vacl-14 VAC (Yeast VACuole morphology)-Like in Caenorhabditis elegans [Q21225]

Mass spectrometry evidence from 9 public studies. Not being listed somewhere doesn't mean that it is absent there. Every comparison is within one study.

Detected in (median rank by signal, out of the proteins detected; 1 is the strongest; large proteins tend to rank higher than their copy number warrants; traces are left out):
- young adult  no. 1800 of 5400 (1 study)
- embryo  no. 1100 of 1900 (1 study)
- whole body  no. 2600 of 5100 (3 studies, 2400 to 2800)
- whole animal  no. 2700 of 5500 (2 studies, 2700 to 2800)
- whole organism  no. 2900 of 5300 (1 study)

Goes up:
- day 6 vs day 0, wild type, in insoluble protein aggregates from Caenorhabditis elegans: 1.7× (n=3)

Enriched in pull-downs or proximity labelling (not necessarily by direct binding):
- UFD-3 TurboID pull-down vs no TurboID control, in streptavidin pull-downs from Caenorhabditis elegans worms: 12× (n=3)